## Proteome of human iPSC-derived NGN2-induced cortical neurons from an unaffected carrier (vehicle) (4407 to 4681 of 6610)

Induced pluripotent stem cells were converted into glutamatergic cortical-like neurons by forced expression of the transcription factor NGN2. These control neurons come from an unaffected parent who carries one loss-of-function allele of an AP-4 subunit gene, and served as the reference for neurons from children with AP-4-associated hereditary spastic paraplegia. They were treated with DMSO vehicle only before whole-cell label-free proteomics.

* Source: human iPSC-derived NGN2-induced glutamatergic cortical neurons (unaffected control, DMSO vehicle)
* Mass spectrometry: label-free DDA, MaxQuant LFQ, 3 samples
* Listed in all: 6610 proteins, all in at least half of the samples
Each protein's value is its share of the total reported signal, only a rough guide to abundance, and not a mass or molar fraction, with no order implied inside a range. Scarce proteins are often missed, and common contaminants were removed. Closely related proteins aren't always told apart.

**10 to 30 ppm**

| Gene | Protein id | Name |
| --- | --- | --- |
| ABL1 | P00519 | Tyrosine-protein kinase ABL1 |
| ACAP3 | Q96P50 | Arf-GAP with coiled-coil, ANK repeat and PH domain-containing protein 3 |
| ACSF2 | Q96CM8 | Medium-chain acyl-CoA ligase ACSF2, mitochondrial |
| ACY1 | Q03154 | Aminoacylase-1 |
| ADGRB3 | O60242 | Adhesion G protein-coupled receptor B3 |
| ADGRL2 | O95490 | Adhesion G protein-coupled receptor L2 |
| ADSS1 | Q8N142 | Adenylosuccinate synthetase isozyme 1 |
| AGPAT3 | Q9NRZ7 | 1-acyl-sn-glycerol-3-phosphate acyltransferase gamma |
| ALG12 | Q9BV10 | Dol-P-Man:Man(7)GlcNAc(2)-PP-Dol alpha-1,6-mannosyltransferase |
| ALS2 | Q96Q42 | Alsin |
| APBB1 | O00213 | Amyloid beta precursor protein binding family B member 1 |
| APC | P25054 | Adenomatous polyposis coli protein |
| APTX | Q7Z2E3 | Aprataxin |
| ARFIP2 | P53365 | Arfaptin-2 |
| ARFRP1 | Q13795 | ADP-ribosylation factor-related protein 1 |
| ARID1B | Q8NFD5 | AT-rich interactive domain-containing protein 1B |
| ASCC2 | Q9H1I8 | Activating signal cointegrator 1 complex subunit 2 |
| ASF1A | Q9Y294 | Histone chaperone ASF1A |
| ASTN2 | O75129 | Astrotactin-2 |
| ATG5 | Q9H1Y0 | Autophagy protein 5 |
| ATP2B2 | Q01814 | Plasma membrane calcium-transporting ATPase 2 |
| B2M | P61769 | Beta-2-microglobulin |
| B3GLCT | Q6Y288 | Beta-1,3-glucosyltransferase |
| BCCIP | Q9P287 | BRCA2 and CDKN1A-interacting protein |
| BIRC6 | Q9NR09 | Dual E2 ubiquitin-conjugating enzyme/E3 ubiquitin-protein ligase BIRC6 |
| BRD3 | Q15059 | Bromodomain-containing protein 3 |
| BRI3BP | Q8WY22 | BRI3-binding protein |
| BSDC1 | Q9NW68 | BSD domain-containing protein 1 |
| BYSL | Q13895 | Bystin |
| C2CD2L | O14523 | Phospholipid transfer protein C2CD2L |
| CACNA2D3 | Q8IZS8 | Voltage-dependent calcium channel subunit alpha-2/delta-3 |
| CBLN1 | P23435 | Cerebellin-1 |
| CC2D1A | Q6P1N0 | Coiled-coil and C2 domain-containing protein 1A |
| CCDC51 | Q96ER9 | Mitochondrial potassium channel |
| CCN1 | O00622 | CCN family member 1 |
| CDH11 | P55287 | Cadherin-11 |
| CEBPZ | Q03701 | CCAAT/enhancer-binding protein zeta |
| CHD8 | Q9HCK8 | Chromodomain-helicase-DNA-binding protein 8 |
| CHM | P24386 | Rab proteins geranylgeranyltransferase component A 1 |
| COG2 | Q14746 | Conserved oligomeric Golgi complex subunit 2 |
| COG6 | Q9Y2V7 | Conserved oligomeric Golgi complex subunit 6 |
| COQ8A | Q8NI60 | Atypical kinase COQ8A, mitochondrial |
| CRNKL1 | Q9BZJ0 | Crooked neck-like protein 1 |
| CWF19L1 | Q69YN2 | CWF19-like protein 1 |
| CYTH1 | Q15438 | Cytohesin-1 |
| DCUN1D3 | Q8IWE4 | DCN1-like protein 3 |
| DDHD2 | O94830 | Triacylglycerol hydrolase DDHD2 |
| DDX41 | Q9UJV9 | Probable ATP-dependent RNA helicase DDX41 |
| DENND10/DENND10P1 | Q8TCE6 | DENN domain-containing protein 10 |
| DHRS13 | Q6UX07 | Dehydrogenase/reductase SDR family member 13 |
| DKK3 | Q9UBP4 | Dickkopf-related protein 3 |
| DNPEP | Q9ULA0 | Aspartyl aminopeptidase |
| DTNA | Q9Y4J8 | Dystrobrevin alpha |
| ECE1 | P42892 | Endothelin-converting enzyme 1 |
| ECHDC3 | Q96DC8 | Enoyl-CoA hydratase domain-containing protein 3, mitochondrial |
| EGFLAM | Q63HQ2 | Pikachurin |
| EIF4ENIF1 | Q9NRA8 | Eukaryotic translation initiation factor 4E transporter |
| EMG1 | Q92979 | Ribosomal RNA small subunit methyltransferase NEP1 |
| EXOSC9 | Q06265 | Exosome complex component RRP45 |
| F8A1 | P23610 | 40-kDa huntingtin-associated protein |
| FAM168A | Q92567 | Protein FAM168A |
| FAM53C | Q9NYF3 | Protein FAM53C |
| FBLN1 | P23142 | Fibulin-1 |
| FBXO30 | Q8TB52 | F-box only protein 30 |
| FHIP2B | Q86V87 | FHF complex subunit HOOK-interacting protein 2B |
| FOCAD | Q5VW36 | Focadhesin |
| FXN | Q16595 | Frataxin, mitochondrial |
| FZD3 | Q9NPG1 | Frizzled-3 |
| GABPA | Q06546 | GA-binding protein alpha chain |
| GAL | P22466 | Galanin peptides |
| GAREM1 | Q9H706 | GRB2-associated and regulator of MAPK protein 1 |
| GBA2 | Q9HCG7 | Non-lysosomal glucosylceramidase |
| GFER | P55789 | FAD-linked sulfhydryl oxidase ALR |
| GNG8 | Q9UK08 | Guanine nucleotide-binding protein G(I)/G(S)/G(O) subunit gamma-8 |
| GOLIM4 | O00461 | Golgi integral membrane protein 4 |
| GORASP1 | Q9BQQ3 | Golgi reassembly-stacking protein 1 |
| GPAT4 | Q86UL3 | Glycerol-3-phosphate acyltransferase 4 |
| GPN1 | Q9HCN4 | GPN-loop GTPase 1 |
| GRWD1 | Q9BQ67 | Glutamate-rich WD repeat-containing protein 1 |
| GTF2B | Q00403 | Transcription initiation factor IIB |
| GTF3C1 | Q12789 | General transcription factor 3C polypeptide 1 |
| HDHD3 | Q9BSH5 | Haloacid dehalogenase-like hydrolase domain-containing protein 3 |
| HEATR6 | Q6AI08 | HEAT repeat-containing protein 6 |
| HECTD1 | Q9ULT8 | E3 ubiquitin-protein ligase HECTD1 |
| HECW2 | Q9P2P5 | E3 ubiquitin-protein ligase HECW2 |
| HERC2 | O95714 | E3 ubiquitin-protein ligase HERC2 |
| HLA-A | P04439 | HLA class I histocompatibility antigen, A alpha chain |
| HPF1 | Q9NWY4 | Histone PARylation factor 1 |
| HSPA14 | Q0VDF9 | Heat shock 70 kDa protein 14 |
| IGF1R | P08069 | Insulin-like growth factor 1 receptor |
| IGFBP7 | Q16270 | Insulin-like growth factor-binding protein 7 |
| IREB2 | P48200 | Iron-responsive element-binding protein 2 |
| ITGA9 | Q13797 | Integrin alpha-9 |
| IVNS1ABP | Q9Y6Y0 | Influenza virus NS1A-binding protein |
| IWS1 | Q96ST2 | Protein IWS1 homolog |
| JCHAIN | P01591 | Immunoglobulin J chain |
| KCTD8 | Q6ZWB6 | BTB/POZ domain-containing protein KCTD8 |
| KIAA2013 | Q8IYS2 | Uncharacterized protein KIAA2013 |
| KNTC1 | P50748 | Kinetochore-associated protein 1 |
| L2HGDH | Q9H9P8 | L-2-hydroxyglutarate dehydrogenase, mitochondrial |
| LAMB2 | P55268 | Laminin subunit beta-2 |
| LDAH | Q9H6V9 | Lipid droplet-associated hydrolase |
| LEO1 | Q8WVC0 | RNA polymerase-associated protein LEO1 |
| LIFR | P42702 | Leukemia inhibitory factor receptor |
| LIN7B | Q9HAP6 | Protein lin-7 homolog B |
| LMCD1 | Q9NZU5 | LIM and cysteine-rich domains protein 1 |
| LPGAT1 | Q92604 | Acyl-CoA:lysophosphatidylglycerol acyltransferase 1 |
| LSG1 | Q9H089 | Large subunit GTPase 1 homolog |
| LZTS1 | Q9Y250 | Leucine zipper putative tumor suppressor 1 |
| MAD1L1 | Q9Y6D9 | Mitotic spindle assembly checkpoint protein MAD1 |
| MAD2L1 | Q13257 | Mitotic spindle assembly checkpoint protein MAD2A |
| MALSU1 | Q96EH3 | Mitochondrial assembly of ribosomal large subunit protein 1 |
| MALT1 | Q9UDY8 | Mucosa-associated lymphoid tissue lymphoma translocation protein 1 |
| MAN2B2 | Q9Y2E5 | Epididymis-specific alpha-mannosidase |
| MAP3K3 | Q99759 | Mitogen-activated protein kinase kinase kinase 3 |
| MAP7D2 | Q96T17 | MAP7 domain-containing protein 2 |
| MECR | Q9BV79 | Enoyl-[acyl-carrier-protein] reductase, mitochondrial |
| MGMT | P16455 | Methylated-DNA--protein-cysteine methyltransferase |
| MIA2 | Q96PC5 | Melanoma inhibitory activity protein 2 |
| MICALL1 | Q8N3F8 | MICAL-like protein 1 |
| MIEF1 | Q9NQG6 | Mitochondrial dynamics protein MIEF1 |
| MLF2 | Q15773 | Myeloid leukemia factor 2 |
| MRAS | O14807 | Ras-related protein M-Ras |
| MRC2 | Q9UBG0 | C-type mannose receptor 2 |
| MTPAP | Q9NVV4 | Poly(A) RNA polymerase, mitochondrial |
| MYCBP | Q99417 | c-Myc-binding protein |
| MYT1 | Q01538 | Myelin transcription factor 1 |
| NAA25 | Q14CX7 | N-alpha-acetyltransferase 25, NatB auxiliary subunit |
| NBAS | A2RRP1 | NBAS subunit of NRZ tethering complex |
| NCEH1 | Q6PIU2 | Neutral cholesterol ester hydrolase 1 |
| NCOA7 | Q8NI08 | Nuclear receptor coactivator 7 |
| NCOR1 | O75376 | Nuclear receptor corepressor 1 |
| NDNF | Q8TB73 | Protein NDNF |
| NEK7 | Q8TDX7 | Serine/threonine-protein kinase Nek7 |
| NELFA | Q9H3P2 | Negative elongation factor A |
| NEUROG2 | Q9H2A3 | Neurogenin-2 |
| NF2 | P35240 | Merlin |
| NOP2 | P46087 | 28S rRNA (cytosine(4447)-C(5))-methyltransferase |
| NPTX2 | P47972 | Neuronal pentraxin-2 |
| NSD2 | O96028 | Histone-lysine N-methyltransferase NSD2 |
| NT5DC3 | Q86UY8 | 5'-nucleotidase domain-containing protein 3 |
| NTS | P30990 | Neurotensin/neuromedin N |
| NUDT15 | Q9NV35 | Nucleotide triphosphate diphosphatase NUDT15 |
| NUP153 | P49790 | Nuclear pore complex protein Nup153 |
| NUP35 | Q8NFH5 | Nucleoporin NUP35 |
| ODC1 | P11926 | Ornithine decarboxylase |
| OSGEP | Q9NPF4 | tRNA N6-adenosine threonylcarbamoyltransferase |
| OSTM1 | Q86WC4 | Osteopetrosis-associated transmembrane protein 1 |
| P4HA2 | O15460 | Prolyl 4-hydroxylase subunit alpha-2 |
| PAM | P19021 | Peptidyl-glycine alpha-amidating monooxygenase |
| PBX1 | P40424 | Pre-B-cell leukemia transcription factor 1 |
| PDE10A | Q9Y233 | cAMP and cAMP-inhibited cGMP 3',5'-cyclic phosphodiesterase 10A |
| PHF20L1 | A8MW92 | PHD finger protein 20-like protein 1 |
| PHLDB1 | Q86UU1 | Pleckstrin homology-like domain family B member 1 |
| PICK1 | Q9NRD5 | PRKCA-binding protein |
| PIK3R4 | Q99570 | Phosphoinositide 3-kinase regulatory subunit 4 |
| PITPNM1 | O00562 | Membrane-associated phosphatidylinositol transfer protein 1 |
| PLAU | P00749 | Urokinase-type plasminogen activator |
| PLEKHJ1 | Q9NW61 | Pleckstrin homology domain-containing family J member 1 |
| PNMA1 | Q8ND90 | Paraneoplastic antigen Ma1 |
| POLR2M | Q6EEV4 | DNA-directed RNA polymerase II subunit GRINL1A, isoforms 4/5 |
| POM121C | A8CG34 | Nuclear envelope pore membrane protein POM 121C |
| POMGNT2 | Q8NAT1 | Protein O-linked-mannose beta-1,4-N-acetylglucosaminyltransferase 2 |
| PORCN | Q9H237 | Protein-serine O-palmitoleoyltransferase porcupine |
| PPIG | Q13427 | Peptidyl-prolyl cis-trans isomerase G |
| PPP1R10 | Q96QC0 | Serine/threonine-protein phosphatase 1 regulatory subunit 10 |
| PPP1R12C | Q9BZL4 | Protein phosphatase 1 regulatory subunit 12C |
| PPP1R3F | Q6ZSY5 | Protein phosphatase 1 regulatory subunit 3F |
| PPTC7 | Q8NI37 | Protein phosphatase PTC7 homolog |
| PRUNE2 | Q8WUY3 | Protein prune homolog 2 |
| PSMG2 | Q969U7 | Proteasome assembly chaperone 2 |
| PUM3 | Q15397 | Pumilio homolog 3 |
| PWP2 | Q15269 | Periodic tryptophan protein 2 homolog |
| RAB33B | Q9H082 | Ras-related protein Rab-33B |
| RABGEF1 | Q9UJ41 | Rab5 GDP/GTP exchange factor |
| RAP1GAP2 | Q684P5 | Rap1 GTPase-activating protein 2 |
| RAPGEF1 | Q13905 | Rap guanine nucleotide exchange factor 1 |
| RARS2 | Q5T160 | Probable arginine--tRNA ligase, mitochondrial |
| RBM15 | Q96T37 | RNA-binding protein 15 |
| RBM34 | P42696 | RNA-binding protein 34 |
| RBM42 | Q9BTD8 | RNA-binding protein 42 |
| RBM6 | P78332 | RNA-binding protein 6 |
| RDH13 | Q8NBN7 | Retinol dehydrogenase 13 |
| RGN | Q15493 | Regucalcin |
| RGS3 | P49796 | Regulator of G-protein signaling 3 |
| RNF40 | O75150 | E3 ubiquitin-protein ligase BRE1B |
| RPS6KC1 | Q96S38 | Ribosomal protein S6 kinase delta-1 |
| RPTOR | Q8N122 | Regulatory-associated protein of mTOR |
| SAP30BP | Q9UHR5 | SAP30-binding protein |
| SCPEP1 | Q9HB40 | Retinoid-inducible serine carboxypeptidase |
| SEPHS2 | Q99611 | Selenide, water dikinase 2 |
| SHC1 | P29353 | SHC-transforming protein 1 |
| SLC12A7 | Q9Y666 | Solute carrier family 12 member 7 |
| SLC20A2 | Q08357 | Sodium-dependent phosphate transporter 2 |
| SLC25A14 | O95258 | Brain mitochondrial carrier protein 1 |
| SLC29A1 | Q99808 | Equilibrative nucleoside transporter 1 |
| SLC31A1 | O15431 | High affinity copper uptake protein 1 |
| SLC35B1 | P78383 | Solute carrier family 35 member B1 |
| SLC39A11 | Q8N1S5 | Zinc transporter ZIP11 |
| SMARCD2 | Q92925 | SWI/SNF-related matrix-associated actin-dependent regulator of chromatin subfamily D member 2 |
| SMIM20 | Q8N5G0 | Small integral membrane protein 20 |
| SMOC2 | Q9H3U7 | SPARC-related modular calcium-binding protein 2 |
| SMYD5 | Q6GMV2 | Protein-lysine N-trimethyltransferase SMYD5 |
| SNN | O75324 | Stannin |
| SNX5 | Q9Y5X3 | Sorting nexin-5 |
| SQSTM1 | Q13501 | Sequestosome-1 |
| SRGAP2 | O75044 | SLIT-ROBO Rho GTPase-activating protein 2 |
| SSH2 | Q76I76 | Protein phosphatase Slingshot homolog 2 |
| ST6GALNAC3 | Q8NDV1 | Alpha-N-acetylgalactosaminide alpha-2,6-sialyltransferase 3 |
| STK33 | Q9BYT3 | Serine/threonine-protein kinase 33 |
| STK38L | Q9Y2H1 | Serine/threonine-protein kinase 38-like |
| STON2 | Q8WXE9 | Stonin-2 |
| STUM | Q69YW2 | Protein stum homolog |
| SUPT6H | Q7KZ85 | Transcription elongation factor SPT6 |
| SVOP | Q8N4V2 | Synaptic vesicle 2-related protein |
| TARBP2 | Q15633 | RISC-loading complex subunit TARBP2 |
| TBC1D23 | Q9NUY8 | TBC1 domain family member 23 |
| TBC1D4 | O60343 | TBC1 domain family member 4 |
| TBC1D5 | Q92609 | TBC1 domain family member 5 |
| TBK1 | Q9UHD2 | Serine/threonine-protein kinase TBK1 |
| TCHH | Q07283 | Trichohyalin |
| TGFBRAP1 | Q8WUH2 | Transforming growth factor-beta receptor-associated protein 1 |
| THG1L | Q9NWX6 | Probable tRNA(His) guanylyltransferase |
| THUMPD3 | Q9BV44 | tRNA (guanine(6)-N(2))-methyltransferase THUMP3 |
| TIMM10B | Q9Y5J6 | Mitochondrial import inner membrane translocase subunit Tim10 B |
| TIMP2 | P16035 | Metalloproteinase inhibitor 2 |
| TM2D3 | Q9BRN9 | TM2 domain-containing protein 3 |
| TMCC1 | O94876 | Transmembrane and coiled-coil domains protein 1 |
| TNFRSF10B | O14763 | Tumor necrosis factor receptor superfamily member 10B |
| TPBG | Q13641 | Trophoblast glycoprotein |
| TPRKB | Q9Y3C4 | EKC/KEOPS complex subunit TPRKB |
| TRIM33 | Q9UPN9 | E3 ubiquitin-protein ligase TRIM33 |
| TRIP12 | Q14669 | E3 ubiquitin-protein ligase TRIP12 |
| TRMT5 | Q32P41 | tRNA (guanine(37)-N(1))-methyltransferase |
| TRMT61B | Q9BVS5 | tRNA (adenine(58)-N(1))-methyltransferase, mitochondrial |
| TRRAP | Q9Y4A5 | Transformation/transcription domain-associated protein |
| TSC22D2 | O75157 | TSC22 domain family protein 2 |
| TTBK1 | Q5TCY1 | Tau-tubulin kinase 1 |
| TTC28 | Q96AY4 | Tetratricopeptide repeat protein 28 |
| UBAP2 | Q5T6F2 | Ubiquitin-associated protein 2 |
| UBE2J1 | Q9Y385 | Ubiquitin-conjugating enzyme E2 J1 |
| UBE3C | Q15386 | Ubiquitin-protein ligase E3C |
| UBL4A | P11441 | Ubiquitin-like protein 4A |
| UBR7 | Q8N806 | Putative E3 ubiquitin-protein ligase UBR7 |
| UFSP2 | Q9NUQ7 | Ufm1-specific protease 2 |
| ULK1 | O75385 | Serine/threonine-protein kinase ULK1 |
| UNC119B | A6NIH7 | Protein unc-119 homolog B |
| UNC13A | Q9UPW8 | Protein unc-13 homolog A |
| UPF3B | Q9BZI7 | Regulator of nonsense transcripts 3B |
| URM1 | Q9BTM9 | Ubiquitin-related modifier 1 |
| USP30 | Q70CQ3 | Ubiquitin carboxyl-terminal hydrolase 30 |
| USP4 | Q13107 | Ubiquitin carboxyl-terminal hydrolase 4 |
| USP48 | Q86UV5 | Ubiquitin carboxyl-terminal hydrolase 48 |
| UTP18 | Q9Y5J1 | U3 small nucleolar RNA-associated protein 18 homolog |
| VAMP4 | O75379 | Vesicle-associated membrane protein 4 |
| VAMP7 | P51809 | Vesicle-associated membrane protein 7 |
| VPS26C | O14972 | Vacuolar protein sorting-associated protein 26C |
| VPS37C | A5D8V6 | Vacuolar protein sorting-associated protein 37C |
| WDR33 | Q9C0J8 | pre-mRNA 3' end processing protein WDR33 |
| WDR45B | Q5MNZ6 | WD repeat domain phosphoinositide-interacting protein 3 |
| WLS | Q5T9L3 | Protein wntless homolog |
| XPNPEP3 | Q9NQH7 | Xaa-Pro aminopeptidase 3 |
| XRCC1 | P18887 | DNA repair protein XRCC1 |
| XXYLT1 | Q8NBI6 | Xyloside xylosyltransferase 1 |
| ZC3H11A | O75152 | Zinc finger CCCH domain-containing protein 11A |
| ZC3H18 | Q86VM9 | Zinc finger CCCH domain-containing protein 18 |
| ZC3H4 | Q9UPT8 | Zinc finger CCCH domain-containing protein 4 |
| ZC3H7A | Q8IWR0 | Zinc finger CCCH domain-containing protein 7A |
| ZDHHC3 | Q9NYG2 | Palmitoyltransferase ZDHHC3 |
| ZMYM2 | Q9UBW7 | Zinc finger MYM-type protein 2 |
| ZMYM3 | Q14202 | Zinc finger MYM-type protein 3 |
| ZNF579 | Q8NAF0 | Zinc finger protein 579 |
| ZNF706 | Q9Y5V0 | Zinc finger protein 706 |
| ZNG1B/ZNG1A/ZNG1C/… | Q8IUF1 | Zinc-regulated GTPase metalloprotein activator 1B |
| ZRANB2 | O95218 | Zinc finger Ran-binding domain-containing protein 2 |